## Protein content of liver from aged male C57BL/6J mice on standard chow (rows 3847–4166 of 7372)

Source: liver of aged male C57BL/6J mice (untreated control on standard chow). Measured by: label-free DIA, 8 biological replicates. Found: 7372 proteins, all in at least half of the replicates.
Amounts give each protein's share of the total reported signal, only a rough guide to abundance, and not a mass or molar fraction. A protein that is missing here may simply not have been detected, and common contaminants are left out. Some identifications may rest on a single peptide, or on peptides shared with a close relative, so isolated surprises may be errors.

Cyclin-dependent kinase inhibitor 1B (Cdkn1b) [P46414]: 9.3 ppm; Cleavage and polyadenylation specificity factor subunit 3 (Cpsf3) [Q9QXK7]: 9.3 ppm; Major facilitator superfamily domain-containing protein 3 (Mfsd3) [Q5U419]: 9.3 ppm; FMR1-interacting protein NUFIP2 (Nufip2) [Q5F2E7]: 9.3 ppm; Autophagy-related protein 16-1 (Atg16l1) [Q8C0J2]: 9.2 ppm; Serine/threonine-protein kinase 38 (Stk38) [Q91VJ4]: 9.2 ppm; Peptidyl-prolyl cis-trans isomerase H (Ppih) [Q9D868]: 9.2 ppm; Importin-4 (Ipo4) [Q8VI75]: 9.2 ppm; Adenylate kinase isoenzyme 1 (Ak1) [Q9R0Y5]: 9.2 ppm; Synapsin-2 (Syn2) [Q64332]: 9.2 ppm; Cyclic GMP-AMP phosphodiesterase SMPDL3A (Smpdl3a) [P70158]: 9.2 ppm; Nuclear RNA export factor 1 (Nxf1) [Q99JX7]: 9.2 ppm; BSD domain-containing protein 1 (Bsdc1) [Q80Y55]: 9.2 ppm; Myosin phosphatase Rho-interacting protein (Mprip) [P97434]: 9.2 ppm; NFX1-type zinc finger-containing protein 1 (Znfx1) [Q8R151]: 9.2 ppm.
NF-kappa-B essential modulator (Ikbkg) [O88522]: 9.2 ppm; Zinc fingers and homeoboxes protein 3 (Zhx3) [Q8C0Q2]: 9.2 ppm; Gamma-crystallin N (Crygn) [Q8VHL5]: 9.2 ppm; Cold-inducible RNA-binding protein (Cirbp) [P60824]: 9.2 ppm; Arylsulfatase A (Arsa) [P50428]: 9.2 ppm; Cell surface glycoprotein MUC18 (Mcam) [Q8R2Y2]: 9.2 ppm; RWD domain-containing protein 1 (Rwdd1) [Q9CQK7]: 9.2 ppm; Rho guanine nucleotide exchange factor 6 (Arhgef6/Arhgef7) [Q8K4I3]: 9.2 ppm; Syntenin-1 (Sdcbp) [O08992]: 9.2 ppm; Phospholipid-transporting ATPase ABCA1 (Abca1) [P41233]: 9.2 ppm; RNA 3'-terminal phosphate cyclase (RtcA) [Q9D7H3]: 9.2 ppm; Nuclear autoantigenic sperm protein (Nasp) [Q99MD9]: 9.2 ppm; Erbin (Erbin) [Q80TH2]: 9.2 ppm; Phosphatidylinositol 5-phosphate 4-kinase type-2 alpha (Pip4k2a) [O70172]: 9.2 ppm; Splicing factor U2AF 26 kDa subunit (U2af1l4/U2af1) [Q8BGJ9]: 9.2 ppm, found in 6 of 8.
CKLF-like MARVEL transmembrane domain-containing protein 6 (Cmtm6) [Q9CZ69]: 9.2 ppm, found in 7 of 8; NADH-cytochrome b5 reductase 1 (Cyb5r1) [Q9DB73]: 9.1 ppm; Glycylpeptide N-tetradecanoyltransferase 2 (Nmt2) [O70311]: 9.1 ppm; Serine-protein kinase ATM (Atm) [Q62388]: 9.1 ppm, found in 7 of 8; Lymphocyte-specific protein 1 (Lsp1) [P19973]: 9.1 ppm; Mitochondrial ubiquitin ligase activator of NFKB 1 (Mul1) [Q8VCM5]: 9.1 ppm; Serine/threonine-protein phosphatase 4 catalytic subunit (Ppp4c) [P97470]: 9.1 ppm; Reticulocalbin-2 (Rcn2) [Q8BP92]: 9.1 ppm; Seminal vesicle secretory protein 5 (Svs5) [P30933]: 9.1 ppm, found in 4 of 8; Protein-tyrosine sulfotransferase 2 (Tpst2) [O88856]: 9.1 ppm; BMP-2-inducible protein kinase (Bmp2k) [Q91Z96]: 9.1 ppm; MAP kinase-activated protein kinase 2 (Mapkapk2/Mapkapk3) [P49138]: 9.1 ppm; Perilipin-4 (Plin4) [O88492]: 9.1 ppm; Selenoprotein S (Selenos) [Q9BCZ4]: 9.1 ppm; Glycosylphosphatidylinositol-anchored high density lipoprotein-binding protein 1 (Gpihbp1) [Q9D1N2]: 9.1 ppm.
RNA-binding protein 15 (Rbm15) [Q0VBL3]: 9.1 ppm; Core-binding factor subunit beta (Cbfb) [Q08024]: 9.1 ppm; Solute carrier family 25 member 44 (Slc25a44) [Q8BGF9]: 9.1 ppm; G-protein coupled receptor 182 (Gpr182) [P43142]: 9.1 ppm; Telomerase RNA component interacting RNase (Trir) [Q9D735]: 9 ppm; Acyl-coenzyme A thioesterase 9, mitochondrial (Acot9) [Q9R0X4]: 9 ppm; PRA1 family protein 2 (Praf2) [Q9JIG8]: 9 ppm; Activating signal cointegrator 1 (Trip4) [Q9QXN3]: 9 ppm; KH domain-containing, RNA-binding, signal transduction-associated protein 3 (Khdrbs3) [Q9R226]: 9 ppm; Outer dense fiber protein 2 (Odf2) [A3KGV1]: 9 ppm, found in 7 of 8; Enolase-phosphatase E1 (Enoph1) [Q8BGB7]: 9 ppm; Lipid scramblase CLPTM1L (Clptm1l) [Q8BXA5]: 9 ppm; Mitochondrial protein C2orf69 homolog (Q9D9H8): 9 ppm; Ras-interacting protein 1 (Rasip1) [Q3U0S6]: 9 ppm; CAP-Gly domain-containing linker protein 1 (Clip1) [Q922J3]: 9 ppm.
La-related protein 7 (Larp7) [Q05CL8]: 9 ppm; Nuclear receptor coactivator 5 (Ncoa5) [Q91W39]: 9 ppm; Rab GTPase-activating protein 1 (Rabgap1/Rabgap1l) [A2AWA9]: 9 ppm; COMM domain-containing protein 7 (Commd7) [Q8BG94]: 9 ppm; Cation-independent mannose-6-phosphate receptor (Igf2r) [Q07113]: 9 ppm; Vesicle transport protein SFT2B (Sft2d2) [Q8VD57]: 9 ppm; Glutamyl-tRNA(Gln) amidotransferase subunit A, mitochondrial (Qrsl1) [Q9CZN8]: 9 ppm; Ribosome quality control complex subunit NEMF (Nemf) [Q8CCP0]: 9 ppm; Succinate dehydrogenase assembly factor 4, mitochondrial (Sdhaf4) [Q8BTE0]: 9 ppm, found in 7 of 8; NEDD8-conjugating enzyme UBE2F (Ube2f) [Q9CY34]: 9 ppm; Activating signal cointegrator 1 complex subunit 3 (Ascc3) [E9PZJ8]: 9 ppm; Replication factor C subunit 2 (Rfc2) [Q9WUK4]: 9 ppm; Serine/threonine-protein phosphatase 2A 55 kDa regulatory subunit B gamma isoform (Ppp2r2c) [Q8BG02]: 9 ppm; Solute carrier family 35 member E1 (Slc35e1) [Q8CD26]: 9 ppm; Dual E2 ubiquitin-conjugating enzyme/E3 ubiquitin-protein ligase BIRC6 (Birc6) [O88738]: 8.9 ppm.
E3 ubiquitin-protein ligase CBL-B (Cblb) [Q3TTA7]: 8.9 ppm, found in 6 of 8; Ig kappa chain V-II region 26-10 (P01631): 8.9 ppm; ADP-ribose glycohydrolase OARD1 (Oard1) [Q8R5F3]: 8.9 ppm; A-kinase anchor protein 13 (Akap13) [E9Q394]: 8.9 ppm; Nucleoporin SEH1 (Seh1l) [Q8R2U0]: 8.9 ppm; Immunoglobulin kappa variable 5-48 (Igkv5-48) [P01642]: 8.9 ppm, found in 5 of 8; AN1-type zinc finger protein 2B (Zfand2b) [Q91X58]: 8.9 ppm; GRIP1-associated protein 1 (Gripap1) [Q8VD04]: 8.9 ppm; Pantothenate kinase 1 (Pank1/Pank3) [Q8K4K6]: 8.9 ppm; ATP synthase mitochondrial F1 complex assembly factor 2 (Atpaf2) [Q91YY4]: 8.9 ppm; Testis-expressed protein 10 (Tex10) [Q3URQ0]: 8.9 ppm; Fibulin-1 (Fbln1) [Q08879]: 8.9 ppm; Serine/threonine-protein kinase N2 (Pkn2) [Q8BWW9]: 8.8 ppm; Tuftelin-interacting protein 11 (Tfip11) [Q9ERA6]: 8.8 ppm; GPI-anchor transamidase component PIGT (Pigt) [Q8BXQ2]: 8.8 ppm.
Tetratricopeptide repeat protein 32 (Ttc32) [Q9DAC7]: 8.8 ppm; Tubulin gamma-1 chain (Tubg1) [P83887]: 8.8 ppm; MAU2 chromatid cohesion factor homolog (Mau2) [Q9D2X5]: 8.8 ppm, found in 7 of 8; RNA-binding protein 12 (Rbm12) [Q8R4X3]: 8.8 ppm; DNA-directed RNA polymerases I, II, and III subunit RPABC1 (Polr2e) [Q80UW8]: 8.8 ppm; 28S rRNA (cytosine-C(5))-methyltransferase (Nop2) [Q922K7]: 8.8 ppm; SPRY domain-containing protein 7 (Spryd7) [Q3TFQ1]: 8.8 ppm; Protein phosphatase 1 regulatory subunit 3B (Ppp1r3b) [Q8C767]: 8.8 ppm; N-alpha-acetyltransferase 25, NatB auxiliary subunit (Naa25) [Q8BWZ3]: 8.8 ppm; ADP-ribosylation factor GTPase-activating protein 3 (Arfgap3) [Q9D8S3]: 8.8 ppm; Ataxin-7-like protein 3B (Atxn7l3b) [Q3UD01]: 8.8 ppm; Dimethyladenosine transferase 1, mitochondrial (Tfb1m) [Q8JZM0]: 8.8 ppm; Esterase OVCA2 (Ovca2) [Q9D7E3]: 8.8 ppm; Store-operated calcium entry-associated regulatory factor (Saraf) [Q8R3Q0]: 8.8 ppm; AFG1-like ATPase (Afg1l) [Q3V384]: 8.8 ppm.
ER lumen protein-retaining receptor 3 (Kdelr3/Kdelr1/Kdelr2) [Q8R1L4]: 8.7 ppm; Methyl-CpG-binding domain protein 2 (Mbd2) [Q9Z2E1]: 8.7 ppm; Two pore calcium channel protein 1 (Tpcn1) [Q9EQJ0]: 8.7 ppm; Cell growth-regulating nucleolar protein (Lyar) [Q08288]: 8.7 ppm; RNA-binding motif protein, X chromosome (Rbmx) [Q9WV02]: 8.7 ppm; Glycogen [starch] synthase, muscle (Gys1) [Q9Z1E4]: 8.7 ppm; Partitioning defective 3 homolog (Pard3) [Q99NH2]: 8.7 ppm; H-2 class II histocompatibility antigen, A-B alpha chain (H2-Aa) [P14434]: 8.7 ppm, found in 7 of 8; E3 ubiquitin-protein ligase KCMF1 (Kcmf1) [Q80UY2]: 8.7 ppm; Zinc transporter ZIP11 (Slc39a11) [Q8BWY7]: 8.7 ppm; Cyclin-Y (Ccny) [Q8BGU5]: 8.7 ppm; E3 ubiquitin-protein ligase NEDD4-like (Nedd4l) [Q8CFI0]: 8.7 ppm; Serine/threonine-protein phosphatase 1 regulatory subunit 10 (Ppp1r10) [Q80W00]: 8.7 ppm; Zinc finger CCCH domain-containing protein 18 (Zc3h18) [Q0P678]: 8.7 ppm; Pre-mRNA-splicing factor RBM22 (Rbm22) [Q8BHS3]: 8.7 ppm.
WD repeat-containing protein 11 (Wdr11) [Q8K1X1]: 8.7 ppm; OTU domain-containing protein 4 (Otud4) [B2RRE7]: 8.7 ppm; Numb-like protein (Numbl/Numb) [O08919]: 8.7 ppm; Lysosomal-associated transmembrane protein 4A (Laptm4a) [Q60961]: 8.6 ppm; Protein argonaute-1 (Ago1) [Q8CJG1]: 8.6 ppm; ATP-dependent RNA helicase DHX58 (Dhx58) [Q99J87]: 8.6 ppm; Flavin-containing monooxygenase 3 (Fmo3/Fmo4) [P97501]: 8.6 ppm, found in 6 of 8; Signal recognition particle 19 kDa protein (Srp19) [Q9D7A6]: 8.6 ppm; Neutral alpha-glucosidase C (Ganc) [Q8BVW0]: 8.6 ppm; Torsin-1A (Tor1a) [Q9ER39]: 8.6 ppm; Laminin subunit gamma-1 (Lamc1) [P02468]: 8.6 ppm; Stromal cell-derived factor 2 (Sdf2) [Q9DCT5]: 8.6 ppm; RAF proto-oncogene serine/threonine-protein kinase (Raf1) [Q99N57]: 8.6 ppm; Nuclear cap-binding protein subunit 2 (Ncbp2) [Q9CQ49]: 8.6 ppm; Charged multivesicular body protein 6 (Chmp6) [P0C0A3]: 8.6 ppm.
Protein FAM25A (Fam25a) [Q8CF02]: 8.5 ppm, found in 7 of 8; LLGL scribble cell polarity complex component 2 (Llgl2) [Q3TJ91]: 8.5 ppm; 2'-5'-oligoadenylate synthase 1A (Oas1a) [P11928]: 8.5 ppm, found in 7 of 8; E3 ubiquitin-protein ligase Itchy (Itch) [Q8C863]: 8.5 ppm; Apolipoprotein M (Apom) [Q9Z1R3]: 8.5 ppm; Spastin (Spast) [Q9QYY8]: 8.5 ppm; Serine/threonine-protein phosphatase 4 regulatory subunit 3A (Ppp4r3a) [Q6P2K6]: 8.5 ppm; Voltage-dependent calcium channel subunit alpha-2/delta-1 (Cacna2d1) [O08532]: 8.5 ppm; Corticosteroid-binding globulin (Serpina6) [Q06770]: 8.5 ppm; Protein S100-A11 (S100a11) [P50543]: 8.5 ppm, found in 7 of 8; Laminin subunit beta-2 (Lamb2) [Q61292]: 8.5 ppm; T-cell activation inhibitor, mitochondrial (TCAIM) [Q66JZ4]: 8.5 ppm; Ras-related protein Rab-4B (Rab4b) [Q91ZR1]: 8.5 ppm; Protein-lysine N-trimethyltransferase SMYD5 (Smyd5) [Q3TYX3]: 8.5 ppm; Prostacyclin synthase (Ptgis) [O35074]: 8.5 ppm.
Sorting nexin-17 (Snx17) [Q8BVL3]: 8.5 ppm; Phenylalanine--tRNA ligase, mitochondrial (Fars2) [Q99M01]: 8.4 ppm; Vesicle-associated membrane protein 5 (Vamp5) [Q9Z2P8]: 8.4 ppm; RNA polymerase II-associated factor 1 homolog (Paf1) [Q8K2T8]: 8.4 ppm; Tetranectin (Clec3b) [P43025]: 8.4 ppm; Cytoskeleton-associated protein 4 (Ckap4) [Q8BMK4]: 8.4 ppm; WD repeat-containing protein 5 (Wdr5) [P61965]: 8.4 ppm; Elongator complex protein 1 (Elp1) [Q7TT37]: 8.4 ppm; Serine/threonine-protein kinase VRK1 (Vrk1) [Q80X41]: 8.4 ppm; Charged multivesicular body protein 7 (Chmp7) [Q8R1T1]: 8.4 ppm; Rab-interacting lysosomal protein (Rilp) [Q5ND29]: 8.4 ppm; Peptidyl-prolyl cis-trans isomerase G (Ppig) [A2AR02]: 8.4 ppm; Proteasome assembly chaperone 3 (Psmg3) [Q9CZH3]: 8.4 ppm; Exocyst complex component 2 (Exoc2) [Q9D4H1]: 8.4 ppm; SWI/SNF-related matrix-associated actin-dependent regulator of chromatin subfamily E member 1 (Smarce1) [O54941]: 8.4 ppm.
Small ubiquitin-related modifier 3 (Sumo3) [Q9Z172]: 8.3 ppm; Serine/threonine-protein kinase D3 (Prkd3) [Q8K1Y2]: 8.3 ppm; Interferon alpha-inducible protein 27-like protein 2B (Ifi27l2b) [Q8VC49]: 8.3 ppm; Integrin beta-3 (Itgb3) [O54890]: 8.3 ppm; SUN domain-containing protein 2 (Sun2) [Q8BJS4]: 8.3 ppm; TBC1 domain family member 8B (Tbc1d8b) [A3KGB4]: 8.3 ppm; Lysosomal acid phosphatase (Acp2) [P24638]: 8.3 ppm; Serine/threonine-protein phosphatase 2A 55 kDa regulatory subunit B delta isoform (Ppp2r2d) [Q925E7]: 8.3 ppm; Calcium uptake protein 1, mitochondrial (Micu1) [Q8VCX5]: 8.3 ppm; Zinc finger FYVE domain-containing protein 26 (Zfyve26) [Q5DU37]: 8.3 ppm; E3 ubiquitin-protein ligase MARCHF6 (Marchf6) [Q6ZQ89]: 8.3 ppm; Adenosine 3'-phospho 5'-phosphosulfate transporter 1 (Slc35b2) [Q91ZN5]: 8.3 ppm; Protein ILRUN (Ilrun) [Q3TT38]: 8.3 ppm; Solute carrier family 49 member 4 (Slc49a4) [Q8BFQ6]: 8.3 ppm; Protein mono-ADP-ribosyltransferase PARP14 (Parp14) [Q2EMV9]: 8.3 ppm.
Zinc finger CCHC domain-containing protein 8 (Zcchc8) [Q9CYA6]: 8.3 ppm; Damage-control phosphatase ARMT1 (Armt1) [A6H630]: 8.3 ppm; Membrane-associated phosphatidylinositol transfer protein 2 (Pitpnm2) [Q6ZPQ6]: 8.3 ppm; Serine/threonine-protein kinase Nek6 (Nek6/Nek7) [Q9ES70]: 8.3 ppm; Dynactin subunit 5 (Dctn5) [Q9QZB9]: 8.3 ppm; Myeloid leukemia factor 2 (Mlf2) [Q99KX1]: 8.3 ppm; Protein-S-isoprenylcysteine O-methyltransferase (Icmt) [Q9EQK7]: 8.3 ppm; Dynactin subunit 6 (Dctn6) [Q9WUB4]: 8.3 ppm; EKC/KEOPS complex subunit Tp53rkb (Tp53rkb) [Q99PW4]: 8.3 ppm; Riboflavin kinase (Rfk) [Q8CFV9]: 8.2 ppm; Glycerophosphodiester phosphodiesterase 1 (Gde1) [Q9JL56]: 8.2 ppm; Eukaryotic translation initiation factor 4E type 2 (Eif4e2) [Q8BMB3]: 8.2 ppm; Sperm-associated antigen 7 (Spag7) [Q7TNE3]: 8.2 ppm; E3 ubiquitin-protein ligase RNF14 (Rnf14) [Q9JI90]: 8.2 ppm; WD repeat-containing protein 81 (Wdr81) [Q5ND34]: 8.2 ppm.
Complement C1s-1 subcomponent (C1s1) [Q8CG14]: 8.2 ppm; Ribonucleoprotein PTB-binding 1 (Raver1) [Q9CW46]: 8.2 ppm; E3 ubiquitin-protein ligase RNF181 (Rnf181) [Q9CY62]: 8.2 ppm; Profilin-2 (Pfn2) [Q9JJV2]: 8.2 ppm; Tyrosine-protein phosphatase non-receptor type substrate 1 (Sirpa) [P97797]: 8.2 ppm; Vacuolar protein sorting-associated protein 4A (Vps4a) [Q8VEJ9]: 8.2 ppm; PDZ domain-containing protein GIPC1 (Gipc1) [Q9Z0G0]: 8.2 ppm; Ubiquitin-conjugating enzyme E2 A (Ube2a) [Q9Z255]: 8.2 ppm, found in 7 of 8; Agrin (Agrn) [A2ASQ1]: 8.2 ppm; Aurora kinase A (Aurka) [P97477]: 8.2 ppm; MAP/microtubule affinity-regulating kinase 3 (Mark3) [Q03141]: 8.2 ppm; Tyrosine-protein phosphatase non-receptor type 23 (Ptpn23) [Q6PB44]: 8.2 ppm; Exocyst complex component 3 (Exoc3) [Q6KAR6]: 8.1 ppm; Sulfhydryl oxidase 1 (Qsox1) [Q8BND5]: 8.1 ppm; Seminal vesicle secretory protein 4 (Svs4) [P18419]: 8.1 ppm, found in 4 of 8.
tRNA (guanine(6)-N(2))-methyltransferase THUMP3 (Thumpd3) [P97770]: 8.1 ppm; Glucose-induced degradation protein 8 homolog (Gid8) [Q9D7M1]: 8.1 ppm; FUN14 domain-containing protein 2 (Fundc2) [Q9D6K8]: 8.1 ppm; Methylosome protein WDR77 (Wdr77) [Q99J09]: 8.1 ppm; Intermembrane lipid transfer protein VPS13A (Vps13a) [Q5H8C4]: 8.1 ppm; Cleavage and polyadenylation specificity factor subunit 2 (Cpsf2) [O35218]: 8.1 ppm; Histone deacetylase 2 (Hdac2) [P70288]: 8.1 ppm; Carotenoid-cleaving dioxygenase, mitochondrial (Bco2) [Q99NF1]: 8.1 ppm; E3 ubiquitin-protein ligase XIAP (Xiap) [Q60989]: 8.1 ppm; Uridine phosphorylase 2 (Upp2) [Q8CGR7]: 8.1 ppm; Sarcalumenin (Srl) [Q7TQ48]: 8.1 ppm, found in 5 of 8; Probable cysteine--tRNA ligase, mitochondrial (Cars2) [Q8BYM8]: 8.1 ppm; Abscission/NoCut checkpoint regulator (Zfyve19) [Q9DAZ9]: 8.1 ppm; Phosphoinositide 3-kinase regulatory subunit 4 (Pik3r4) [Q8VD65]: 8.1 ppm; Transmembrane protein 177 (Tmem177) [Q8BPE4]: 8.1 ppm.
Major facilitator superfamily domain-containing protein 8 (Mfsd8) [Q8BH31]: 8.1 ppm, found in 6 of 8; Disabled homolog 2 (Dab2) [P98078]: 8.1 ppm; BolA-like protein 3 (Bola3) [Q8CEI1]: 8.1 ppm; COMM domain-containing protein 9 (Commd9) [Q8K2Q0]: 8.1 ppm; Valine--tRNA ligase, mitochondrial (Vars2) [Q3U2A8]: 8.1 ppm; BRCA1-associated protein (Brap) [Q99MP8]: 8 ppm; Mitochondrial mRNA pseudouridine synthase Rpusd3 (Rpusd3) [Q14AI6]: 8 ppm; Golgi SNAP receptor complex member 2 (Gosr2) [O35166]: 8 ppm; Spliceosome-associated protein CWC15 homolog (Cwc15) [Q9JHS9]: 8 ppm; Poly(A) RNA polymerase, mitochondrial (Mtpap) [Q9D0D3]: 8 ppm; Pyrroline-5-carboxylate reductase 2 (Pycr2) [Q922Q4]: 8 ppm; DENN domain-containing protein 5B (Dennd5b) [A2RSQ0]: 8 ppm; Rho GTPase-activating protein 35 (Arhgap35) [Q91YM2]: 8 ppm; cGMP-dependent 3',5'-cyclic phosphodiesterase (Pde2a) [Q922S4]: 8 ppm; Creatine kinase S-type, mitochondrial (Ckmt2) [Q6P8J7]: 8 ppm, found in 5 of 8.
Importin-9 (Ipo9) [Q91YE6]: 8 ppm; Vesicle transport protein USE1 (Use1) [Q9CQ56]: 8 ppm; CD9 antigen (Cd9) [P40240]: 8 ppm; GPI-anchor transamidase component GPAA1 (Gpaa1) [Q9WTK3]: 8 ppm; Cytosolic iron-sulfur assembly component 2A (Ciao2a) [Q9DCL2]: 8 ppm; ADP-ribose pyrophosphatase, mitochondrial (Nudt9) [Q8BVU5]: 8 ppm; EKC/KEOPS complex subunit Tprkb (Tprkb) [Q8QZZ7]: 8 ppm, found in 7 of 8; Sorting nexin-18 (Snx18) [Q91ZR2]: 8 ppm; CD44 antigen (Cd44) [P15379]: 8 ppm; Ubiquitin-conjugating enzyme E2 E1 (Ube2e1) [P52482]: 8 ppm; ELMO domain-containing protein 2 (Elmod2) [Q8BGF6]: 8 ppm; N-acylethanolamine-hydrolyzing acid amidase (Naaa) [Q9D7V9]: 8 ppm; F-box-like/WD repeat-containing protein TBL1XR1 (Tbl1xr1/Tbl1x) [Q8BHJ5]: 8 ppm; Conserved oligomeric Golgi complex subunit 7 (Cog7) [Q3UM29]: 8 ppm; E3 ubiquitin-protein ligase UBR2 (Ubr2) [Q6WKZ8]: 8 ppm.
Nicotinamide/nicotinic acid mononucleotide adenylyltransferase 3 (Nmnat3) [Q99JR6]: 8 ppm; Striatin-4 (Strn4) [P58404]: 8 ppm; RNA-binding protein 7 (Rbm7) [Q9CQT2]: 8 ppm; Small ribosomal subunit protein bS18m (Mrps18c) [Q8R2L5]: 7.9 ppm; Bcl-2 homologous antagonist/killer (Bak1) [O08734]: 7.9 ppm; RCC1-like G exchanging factor-like protein (Rcc1l) [Q9CYF5]: 7.9 ppm; TBC1 domain family member 24 (Tbc1d24) [Q3UUG6]: 7.9 ppm; Periplakin (Ppl) [Q9R269]: 7.9 ppm; RING-type E3 ubiquitin-protein ligase PPIL2 (Ppil2) [Q9D787]: 7.9 ppm; Spindlin-4 (Spin4) [Q8K1L2]: 7.9 ppm, found in 5 of 8; Transmembrane protein 41B (Tmem41b) [Q8K1A5]: 7.9 ppm; Elongator complex protein 3 (Elp3) [Q9CZX0]: 7.9 ppm; Golgin subfamily A member 4 (Golga4) [Q91VW5]: 7.9 ppm; Periodic tryptophan protein 1 homolog (Pwp1) [Q99LL5]: 7.9 ppm; 1-phosphatidylinositol 4,5-bisphosphate phosphodiesterase beta-3 (Plcb3) [P51432]: 7.9 ppm.
Zinc finger CCCH domain-containing protein 13 (Zc3h13) [E9Q784]: 7.8 ppm; APC membrane recruitment protein 2 (Amer2) [Q8CCJ4]: 7.8 ppm; Nicotinamide riboside kinase 1 (Nmrk1) [Q91W63]: 7.8 ppm; Guanylate cyclase soluble subunit beta-1 (Gucy1b1) [O54865]: 7.8 ppm; DnaJ homolog subfamily B member 9 (Dnajb9) [Q9QYI6]: 7.8 ppm; F-box only protein 44 (Fbxo44) [Q8BK26]: 7.8 ppm, found in 6 of 8; Basal cell adhesion molecule (Bcam) [Q9R069]: 7.8 ppm; DENN domain-containing protein 4C (Dennd4c) [A6H8H2]: 7.8 ppm; WD repeat-containing protein 48 (Wdr48) [Q8BH57]: 7.8 ppm; UDP-N-acetylglucosamine--dolichyl-phosphate N-acetylglucosaminephosphotransferase (Dpagt1) [P42867]: 7.8 ppm; Neutrophil gelatinase-associated lipocalin (Lcn2) [P11672]: 7.8 ppm; Interferon-induced protein with tetratricopeptide repeats 3 (Ifit3) [Q64345]: 7.8 ppm; Exportin-4 (Xpo4) [Q9ESJ0]: 7.8 ppm; Switch-associated protein 70 (Swap70) [Q6A028]: 7.8 ppm; Interferon-activable protein 204 (Ifi204) [P0DOV2]: 7.8 ppm.
Integrator complex subunit 6-like (Ints6l) [Q8BND4]: 7.8 ppm, found in 7 of 8; Hexokinase-2 (Hk2/Hk1) [O08528]: 7.8 ppm; Exosome complex component 10 (Exosc10) [P56960]: 7.8 ppm; Transketolase-like protein 2 (Tktl2) [Q9D4D4]: 7.8 ppm, found in 7 of 8; Endophilin-B1 (Sh3glb1) [Q9JK48]: 7.8 ppm; Solute carrier family 12 member 2 (Slc12a2) [P55012]: 7.8 ppm; ATP-dependent RNA helicase DHX30 (Dhx30) [Q99PU8]: 7.7 ppm; Carboxy-terminal domain RNA polymerase II polypeptide A small phosphatase 1 (Ctdsp1) [P58466]: 7.7 ppm; Beta-parvin (Parvb) [Q9ES46]: 7.7 ppm; Phosphatidylinositol 3-kinase catalytic subunit type 3 (Pik3c3) [Q6PF93]: 7.7 ppm; SHC-transforming protein 1 (Shc1) [P98083]: 7.7 ppm; Ribosomal protein S6 kinase beta-2 (Rps6kb2) [Q9Z1M4]: 7.7 ppm; WD repeat-containing protein 26 (Wdr26) [Q8C6G8]: 7.7 ppm; Jupiter microtubule associated homolog 1 (Jpt1) [P97825]: 7.7 ppm, found in 6 of 8; Ubiquitin-associated protein 2 (Ubap2) [Q91VX2]: 7.7 ppm.
Pituitary homeobox 2 (Pitx2) [P97474]: 7.7 ppm, found in 4 of 8; DNA replication licensing factor MCM6 (Mcm6) [P97311]: 7.7 ppm, found in 7 of 8; Multifunctional procollagen lysine hydroxylase and glycosyltransferase LH3 (Plod3) [Q9R0E1]: 7.7 ppm; Ras-related GTP-binding protein B (Rragb/Rraga) [Q6NTA4]: 7.7 ppm, found in 6 of 8; UPF0729 protein C18orf32 homolog (Q91WE4): 7.7 ppm; Chitinase domain-containing protein 1 (Chid1) [Q922Q9]: 7.7 ppm; F-box only protein 4 (Fbxo4) [Q8CHQ0]: 7.7 ppm; Phosphatidylinositol 3,4,5-trisphosphate 3-phosphatase and dual-specificity protein phosphatase PTEN (Pten) [O08586]: 7.7 ppm; Solute carrier family 2, facilitated glucose transporter member 1 (Slc2a1) [P17809]: 7.7 ppm; Synergin gamma (Synrg) [Q5SV85]: 7.7 ppm; Gamma-aminobutyric acid receptor-associated protein (Gabarap) [Q9DCD6]: 7.7 ppm; dCTP pyrophosphatase 1 (Dctpp1) [Q9QY93]: 7.7 ppm; Di-N-acetylchitobiase (Ctbs) [Q8R242]: 7.7 ppm; Ubiquitin-protein ligase E3C (Ube3c) [Q80U95]: 7.7 ppm; Conserved oligomeric Golgi complex subunit 2 (Cog2) [Q921L5]: 7.7 ppm.
Methionine aminopeptidase 1D, mitochondrial (Metap1d) [Q9CPW9]: 7.7 ppm; THO complex subunit 1 (Thoc1) [Q8R3N6]: 7.7 ppm; Mitogen-activated protein kinase kinase kinase 3 (Map3k3) [Q61084]: 7.7 ppm; Transferrin receptor protein 1 (Tfrc) [Q62351]: 7.7 ppm; S-methylmethionine--homocysteine S-methyltransferase BHMT2 (Bhmt2) [Q91WS4]: 7.7 ppm.